Chlorocebus sabaeus Phosphoglycerate mutase (BPGM)

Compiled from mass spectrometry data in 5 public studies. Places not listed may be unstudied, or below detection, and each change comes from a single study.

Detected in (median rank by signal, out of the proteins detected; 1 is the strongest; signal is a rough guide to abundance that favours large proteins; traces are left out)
• Vero E6 cells (Chlorocebus sabaeus with Severe acute respiratory syndrome coronavirus 2)  #1000 of 4300 (4 studies, 630 to 2800)
• Vero E6 cells  #1600 of 5100 (2 studies, 630 to 2500)
• COS-7 cells  #5100 of 7900 (1 study)